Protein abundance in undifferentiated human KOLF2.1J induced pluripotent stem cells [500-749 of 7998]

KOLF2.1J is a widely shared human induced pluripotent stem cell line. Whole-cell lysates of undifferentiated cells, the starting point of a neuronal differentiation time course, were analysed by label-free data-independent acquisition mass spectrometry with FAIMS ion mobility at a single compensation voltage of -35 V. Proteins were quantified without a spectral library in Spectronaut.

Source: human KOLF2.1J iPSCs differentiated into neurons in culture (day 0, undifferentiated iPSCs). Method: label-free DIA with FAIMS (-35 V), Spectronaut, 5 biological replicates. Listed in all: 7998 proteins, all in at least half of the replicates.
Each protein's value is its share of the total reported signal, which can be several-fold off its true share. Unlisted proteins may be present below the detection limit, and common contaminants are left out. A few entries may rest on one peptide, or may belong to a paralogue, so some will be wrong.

rank,symbol,accession,protein,abundance (ppm)
500,GRWD1,Q9BQ67,Glutamate-rich WD repeat-containing protein 1,400
501,PFN1,P07737,Profilin-1,400
502,ATP1B3,P54709,Sodium/potassium-transporting ATPase subunit beta-3,400
503,ECPAS,Q5VYK3,Proteasome adapter and scaffold protein ECM29,400
504,FGFBP3,Q8TAT2,Fibroblast growth factor-binding protein 3,400
505,SLC25A5,P05141,ADP/ATP translocase 2,400
506,ATP5F1C,P36542,"ATP synthase F(1) complex subunit gamma, mitochondrial",400
507,OTUB1,Q96FW1,Ubiquitin thioesterase OTUB1,400
508,G3BP2,Q9UN86,Ras GTPase-activating protein-binding protein 2,390
509,DRG1,Q9Y295,Developmentally-regulated GTP-binding protein 1,390
510,FARSB,Q9NSD9,Phenylalanine--tRNA ligase beta subunit,390
511,ADAR,P55265,Double-stranded RNA-specific adenosine deaminase,390
512,RPL10,P27635,Large ribosomal subunit protein uL16,390
513,IMMT,Q16891,MICOS complex subunit MIC60,390
514,MAGED2,Q9UNF1,Melanoma-associated antigen D2,390
515,TARDBP,Q13148,TAR DNA-binding protein 43,390
516,HNRNPAB,D6R9P3,Heterogeneous nuclear ribonucleoprotein A/B,390
517,WARS1,P23381,"Tryptophan--tRNA ligase, cytoplasmic",390
518,CYP51A1,Q16850,Lanosterol 14-alpha demethylase,380
519,JPT2,Q9H910,Jupiter microtubule associated homolog 2,380
520,RPL8,P62917,Large ribosomal subunit protein uL2,380
521,PHB1,P35232,Prohibitin 1,380
522,HADHB,P55084,"Trifunctional enzyme subunit beta, mitochondrial",380
523,SNRPE,P62304,Small nuclear ribonucleoprotein E,380
524,RAC1,P63000,Ras-related C3 botulinum toxin substrate 1,380
525,ADSS2,P30520,Adenylosuccinate synthetase isozyme 2,380
526,ECH1,Q13011,"Delta(3,5)-Delta(2,4)-dienoyl-CoA isomerase, mitochondrial",380
527,CBX5,P45973,Chromobox protein homolog 5,380
528,TXNDC17,Q9BRA2,Thioredoxin domain-containing protein 17,380
529,CSNK2A1,P68400,Casein kinase II subunit alpha,380
530,HNRNPDL,O14979,Heterogeneous nuclear ribonucleoprotein D-like,380
531,GFPT1,Q06210,Glutamine--fructose-6-phosphate aminotransferase [isomerizing] 1,380
532,PREP,P48147,Prolyl endopeptidase,380
533,OLA1,Q9NTK5,Obg-like ATPase 1,370
534,NUDT5,Q9UKK9,ADP-sugar pyrophosphatase,370
535,ACTR2,P61160,Actin-related protein 2,370
536,POR,P16435,NADPH--cytochrome P450 reductase,370
537,SORD,Q00796,Sorbitol dehydrogenase,370
538,PSMD7,P51665,26S proteasome non-ATPase regulatory subunit 7,370
539,TTLL12,Q14166,Tubulin--tyrosine ligase-like protein 12,370
540,DPPA4,Q7L190,Developmental pluripotency-associated protein 4,370
541,RPN2,P04844,Dolichyl-diphosphooligosaccharide--protein glycosyltransferase subunit 2,370
542,CBX3,Q13185,Chromobox protein homolog 3,370
543,SART3,A0A499FI31,"Spliceosome associated factor 3, U4/U6 recycling protein",360
544,TOP1,P11387,DNA topoisomerase 1,360
545,COMMD7,Q86VX2,COMM domain-containing protein 7,360
546,MTHFD1L,Q6UB35,"Monofunctional C1-tetrahydrofolate synthase, mitochondrial",360
547,RTCB,Q9Y3I0,RNA-splicing ligase RtcB homolog,360
548,EIF4G2,P78344,Eukaryotic translation initiation factor 4 gamma 2,360
549,AGPS,O00116,"Alkyldihydroxyacetonephosphate synthase, peroxisomal",360
550,ESD,P10768,S-formylglutathione hydrolase,360
551,PDHB,P11177,"Pyruvate dehydrogenase E1 component subunit beta, mitochondrial",360
552,GNB2,P62879,Guanine nucleotide-binding protein G(I)/G(S)/G(T) subunit beta-2,360
553,MTAP,Q13126,S-methyl-5'-thioadenosine phosphorylase,360
554,CEPT1,Q9Y6K0,Choline/ethanolaminephosphotransferase 1,350
555,FAM217B,Q9NTX9,Protein FAM217B,350
556,LMNB2,Q03252,Lamin-B2,350
557,CCAR1,Q8IX12,Cell division cycle and apoptosis regulator protein 1,350
558,TRA2A,Q13595,Transformer-2 protein homolog alpha,350
559,CAPN1,P07384,Calpain-1 catalytic subunit,350
560,PCNP,Q8WW12,PEST proteolytic signal-containing nuclear protein,350
561,DNAJA1,P31689,DnaJ homolog subfamily A member 1,350
562,EMG1,Q92979,Ribosomal RNA small subunit methyltransferase NEP1,350
563,SLC7A5,Q01650,Large neutral amino acids transporter small subunit 1,350
564,AP2A1,O95782,AP-2 complex subunit alpha-1,350
565,VDAC2,P45880,Non-selective voltage-gated ion channel VDAC2,350
566,RHOA,P61586,Transforming protein RhoA,350
567,STOML2,Q9UJZ1,"Stomatin-like protein 2, mitochondrial",350
568,RPL3,P39023,Large ribosomal subunit protein uL3,350
569,NSUN2,Q08J23,RNA cytosine C(5)-methyltransferase NSUN2,350
570,FH,P07954,"Fumarate hydratase, mitochondrial",350
571,RAP1B,P61224,Ras-related protein Rap-1b,340
572,SDHA,P31040,"Succinate dehydrogenase [ubiquinone] flavoprotein subunit, mitochondrial",340
573,ALDH18A1,P54886,Delta-1-pyrroline-5-carboxylate synthase,340
574,SFRP1,Q8N474,Secreted frizzled-related protein 1,340
575,CYC1,P08574,"Cytochrome c1, heme protein, mitochondrial",340
576,CKAP4,Q07065,Cytoskeleton-associated protein 4,340
577,DPP3,Q9NY33,Dipeptidyl peptidase 3,340
578,IPO4,Q8TEX9,Importin-4,340
579,SMC3,Q9UQE7,Structural maintenance of chromosomes protein 3,340
580,DSTN,P60981,Destrin,340
581,ANXA6,P08133,Annexin A6,340
582,HCFC1,A6NEM2,Host cell factor 1,340
583,HNRNPUL1,Q9BUJ2,Heterogeneous nuclear ribonucleoprotein U-like protein 1,340
584,PYCR1,P32322,"Pyrroline-5-carboxylate reductase 1, mitochondrial",340
585,THY1,P04216,Thy-1 membrane glycoprotein,340
586,SNRPA1,P09661,U2 small nuclear ribonucleoprotein A',340
587,AASS,Q9UDR5,"Alpha-aminoadipic semialdehyde synthase, mitochondrial",330
588,HDGFL2,Q7Z4V5,Hepatoma-derived growth factor-related protein 2,330
589,PACSIN2,Q9UNF0,Protein kinase C and casein kinase substrate in neurons protein 2,330
590,CRYZ,Q08257,Quinone oxidoreductase,330
591,FKBP3,Q00688,Peptidyl-prolyl cis-trans isomerase FKBP3,330
592,FKBP8,Q14318,Peptidyl-prolyl cis-trans isomerase FKBP8,330
593,SRP68,Q9UHB9,Signal recognition particle subunit SRP68,330
594,TBCA,O75347,Tubulin-specific chaperone A,330
595,ATP6V1B2,P21281,"V-type proton ATPase subunit B, brain isoform",330
596,SMN1,Q16637,Survival motor neuron protein,330
597,ERP29,P30040,Endoplasmic reticulum resident protein 29,330
598,RPL38,P63173,Large ribosomal subunit protein eL38,330
599,TRIM71,Q2Q1W2,E3 ubiquitin-protein ligase TRIM71,330
600,YTHDF3,Q7Z739,YTH domain-containing family protein 3,330
601,POLDIP3,Q9BY77,Polymerase delta-interacting protein 3,330
602,KARS1,Q15046,Lysine--tRNA ligase,330
603,EIF1AY/EIF1AX,O14602,"Eukaryotic translation initiation factor 1A, Y-chromosomal",330
604,DNMT1,P26358,DNA (cytosine-5)-methyltransferase 1,330
605,MAT2A,P31153,S-adenosylmethionine synthase isoform type-2,330
606,PPM1G,O15355,Protein phosphatase 1G,330
607,YWHAB,P31946,14-3-3 protein beta/alpha,320
608,SF3B1,O75533,Splicing factor 3B subunit 1,320
609,TUBB6,Q9BUF5,Tubulin beta-6 chain,320
610,BTF3,P20290,Transcription factor BTF3,320
611,MYBBP1A,Q9BQG0,Myb-binding protein 1A,320
612,PSMB3,P49720,Proteasome subunit beta type-3,320
613,DDX42,Q86XP3,ATP-dependent RNA helicase DDX42,320
614,TUBA1C,A0A1W2PQM2,,320
615,LAMC1,P11047,Laminin subunit gamma-1,320
616,CRMP1,Q14194,Dihydropyrimidinase-related protein 1,320
617,NAT10,Q9H0A0,RNA cytidine acetyltransferase,320
618,FDPS,P14324,Farnesyl pyrophosphate synthase,320
619,NUDT21,O43809,Cleavage and polyadenylation specificity factor subunit 5,320
620,EIF4A2,Q14240,Eukaryotic initiation factor 4A-II,320
621,ATP2A2,P16615,Sarcoplasmic/endoplasmic reticulum calcium ATPase 2,310
622,USO1,O60763,General vesicular transport factor p115,310
623,KPNA6,O60684,Importin subunit alpha-7,310
624,HSD17B12,Q53GQ0,Very-long-chain 3-oxoacyl-CoA reductase,310
625,CLDN6,P56747,Claudin-6,310
626,PABPC1L2A,Q5JQF8,Polyadenylate-binding protein 1-like 2,310
627,SDCBP,O00560,Syntenin-1,310
628,ATP6V1A,P38606,V-type proton ATPase catalytic subunit A,310
629,RPS11,P62280,Small ribosomal subunit protein uS17,310
630,TPP2,P29144,Tripeptidyl-peptidase 2,310
631,DYNC1I2,Q13409,Cytoplasmic dynein 1 intermediate chain 2,310
632,WDR77,Q9BQA1,Methylosome protein WDR77,310
633,SMARCA4,P51532,SWI/SNF-related matrix-associated actin-dependent regulator of chromatin subfamily A member 4,310
634,RALA,P11233,Ras-related protein Ral-A,310
635,UBE2E3,Q969T4,Ubiquitin-conjugating enzyme E2 E3,310
636,RBBP4,Q09028,Histone-binding protein RBBP4,310
637,MIF,P14174,Macrophage migration inhibitory factor,310
638,GLRX3,O76003,Glutaredoxin-3,310
639,RPS27L,Q71UM5,Ribosomal protein eS27-like,300
640,VPS35,Q96QK1,Vacuolar protein sorting-associated protein 35,300
641,COPG2,Q9UBF2,Coatomer subunit gamma-2,300
642,TMX1,Q9H3N1,Thioredoxin-related transmembrane protein 1,300
643,NCAPD2,Q15021,Condensin complex subunit 1,300
644,GNAI3,P08754,Guanine nucleotide-binding protein G(i) subunit alpha-3,300
645,PUF60,Q9UHX1,Poly(U)-binding-splicing factor PUF60,300
646,RRBP1,Q9P2E9,Ribosome-binding protein 1,300
647,DHX36,Q9H2U1,ATP-dependent DNA/RNA helicase DHX36,300
648,IDE,P14735,Insulin-degrading enzyme,300
649,HNRNPF,P52597,Heterogeneous nuclear ribonucleoprotein F,300
650,RBM4,Q9BWF3,RNA-binding protein 4,300
651,CHD4,Q14839,Chromodomain-helicase-DNA-binding protein 4,300
652,RPL39/RPL39P5,P62891,Large ribosomal subunit protein eL39,300
653,DYNC1LI1,Q9Y6G9,Cytoplasmic dynein 1 light intermediate chain 1,300
654,PSMD12,O00232,26S proteasome non-ATPase regulatory subunit 12,300
655,SEC11A,P67812,Signal peptidase complex catalytic subunit SEC11A,300
656,PSMD5,Q16401,26S proteasome non-ATPase regulatory subunit 5,300
657,MAP1B,P46821,Microtubule-associated protein 1B,300
658,ELOVL5,Q9NYP7,Very long chain fatty acid elongase 5,300
659,TP53BP1,Q12888,TP53-binding protein 1,290
660,MTCH2,Q9Y6C9,Mitochondrial carrier homolog 2,290
661,BCCIP,Q9P287,BRCA2 and CDKN1A-interacting protein,290
662,TIMM50,Q3ZCQ8,Mitochondrial import inner membrane translocase subunit TIM50,290
663,ZW10,O43264,Centromere/kinetochore protein zw10 homolog,290
664,AKR1B1,P15121,Aldo-keto reductase family 1 member B1,290
665,PAFAH1B1,P43034,Platelet-activating factor acetylhydrolase IB subunit beta,290
666,PHF5A,Q7RTV0,PHD finger-like domain-containing protein 5A,290
667,XPOT,O43592,Exportin-T,290
668,SEC31A,O94979,Protein transport protein Sec31A,290
669,SLC7A3,Q8WY07,Cationic amino acid transporter 3,290
670,DLD,P09622,"Dihydrolipoyl dehydrogenase, mitochondrial",290
671,CDCA2,Q69YH5,Cell division cycle-associated protein 2,290
672,KPNA4,O00629,Importin subunit alpha-3,290
673,ATP5PO,P48047,"ATP synthase peripheral stalk subunit OSCP, mitochondrial",290
674,VARS2,A0A0G2JL52,"Valine--tRNA ligase, mitochondrial",290
675,UBLCP1,Q8WVY7,Ubiquitin-like domain-containing CTD phosphatase 1,280
676,ARHGAP1,Q07960,Rho GTPase-activating protein 1,280
677,BIRC6,Q9NR09,Dual E2 ubiquitin-conjugating enzyme/E3 ubiquitin-protein ligase BIRC6,280
678,NDUFB6,O95139,NADH dehydrogenase [ubiquinone] 1 beta subcomplex subunit 6,280
679,EIF2S1,P05198,Eukaryotic translation initiation factor 2 subunit 1,280
680,ARID3B,Q8IVW6,AT-rich interactive domain-containing protein 3B,280
681,MPDZ,O75970,Multiple PDZ domain protein,280
682,LONP1,K7EJE8,"Lon protease homolog, mitochondrial",280
683,UBAP2L,F8W726,Ubiquitin associated protein 2 like,280
684,MOGS,Q13724,Mannosyl-oligosaccharide glucosidase,280
685,BCLAF1,Q9NYF8,Bcl-2-associated transcription factor 1,280
686,PRDX5,P30044,"Peroxiredoxin-5, mitochondrial",280
687,EIF4E,P06730,Eukaryotic translation initiation factor 4E,280
688,MEGF10,Q96KG7,Multiple epidermal growth factor-like domains protein 10,280
689,RHOC,P08134,Rho-related GTP-binding protein RhoC,280
690,ARPC2,O15144,Actin-related protein 2/3 complex subunit 2,280
691,TMED7,Q9Y3B3,Transmembrane emp24 domain-containing protein 7,280
692,AFDN,P55196,Afadin,280
693,ANKS1A,Q92625,Ankyrin repeat and SAM domain-containing protein 1A,270
694,RPS18,P62269,Small ribosomal subunit protein uS13,270
695,KIF5B,P33176,Kinesin-1 heavy chain,270
696,DNM1L,O00429,Dynamin-1-like protein,270
697,LAMP1,P11279,Lysosome-associated membrane glycoprotein 1,270
698,FUBP1,Q96AE4,Far upstream element-binding protein 1,270
699,ZYX,Q15942,Zyxin,270
700,DDX50,Q9BQ39,ATP-dependent RNA helicase DDX50,270
701,TXNL1,O43396,Thioredoxin-like protein 1,270
702,TSN,Q15631,Translin,270
703,SEC63,Q9UGP8,Translocation protein SEC63 homolog,270
704,WDR36,Q8NI36,WD repeat-containing protein 36,270
705,UBE2N,P61088,Ubiquitin-conjugating enzyme E2 N,270
706,TPR,P12270,Nucleoprotein TPR,270
707,SMU1,Q2TAY7,WD40 repeat-containing protein SMU1,270
708,AHSA1,O95433,Activator of 90 kDa heat shock protein ATPase homolog 1,270
709,MAPK1,P28482,Mitogen-activated protein kinase 1,270
710,HDGF,P51858,Hepatoma-derived growth factor,270
711,NIPSNAP1,Q9BPW8,Protein NipSnap homolog 1,270
712,HSP90AB4P,Q58FF6,Putative heat shock protein HSP 90-beta 4,270
713,PSMA3,P25788,Proteasome subunit alpha type-3,270
714,AKAP12,Q02952,A-kinase anchor protein 12,270
715,AARSD1,Q9BTE6,Alanyl-tRNA editing protein Aarsd1,270
716,CNPY2,Q9Y2B0,Protein canopy homolog 2,260
717,CKAP5,Q14008,Cytoskeleton-associated protein 5,260
718,HUWE1,Q7Z6Z7,E3 ubiquitin-protein ligase HUWE1,260
719,CRKL,P46109,Crk-like protein,260
720,HNRNPUL2,Q1KMD3,Heterogeneous nuclear ribonucleoprotein U-like protein 2,260
721,MLEC,Q14165,Malectin,260
722,SMARCB1,Q12824,SWI/SNF-related matrix-associated actin-dependent regulator of chromatin subfamily B member 1,260
723,AKR1A1,P14550,Aldo-keto reductase family 1 member A1,260
724,MDN1,Q9NU22,Midasin,260
725,MAT1A,Q00266,S-adenosylmethionine synthase isoform type-1,260
726,UGGT1,Q9NYU2,UDP-glucose:glycoprotein glucosyltransferase 1,260
727,SRP72,O76094,Signal recognition particle subunit SRP72,260
728,SNX2,O60749,Sorting nexin-2,260
729,EPCAM,P16422,Epithelial cell adhesion molecule,260
730,SF3B2,Q13435,Splicing factor 3B subunit 2,260
731,NUP50,Q9UKX7,Nuclear pore complex protein Nup50,260
732,TEX10,Q9NXF1,Testis-expressed protein 10,260
733,SEC23B,Q15437,Protein transport protein Sec23B,260
734,RFC2,P35250,Replication factor C subunit 2,260
735,ETFB,P38117,Electron transfer flavoprotein subunit beta,260
736,PYCR2,Q96C36,Pyrroline-5-carboxylate reductase 2,260
737,TOP2A,P11388,DNA topoisomerase 2-alpha,260
738,LSS,P48449,Lanosterol synthase,260
739,RANBP1,P43487,Ran-specific GTPase-activating protein,260
740,KHSRP,Q92945,Far upstream element-binding protein 2,260
741,VRK1,Q99986,Serine/threonine-protein kinase VRK1,260
742,MACF1,H3BPE1,Microtubule actin crosslinking factor 1,260
743,FAM98A,Q8NCA5,Protein FAM98A,250
744,ARF4,P18085,ADP-ribosylation factor 4,250
745,RRM1,P23921,Ribonucleoside-diphosphate reductase large subunit,250
746,IPO9,Q96P70,Importin-9,250
747,EIF2A,Q9BY44,Eukaryotic translation initiation factor 2A,250
748,GLG1,Q92896,Golgi apparatus protein 1,250
749,NOSIP,Q9Y314,Nitric oxide synthase-interacting protein,250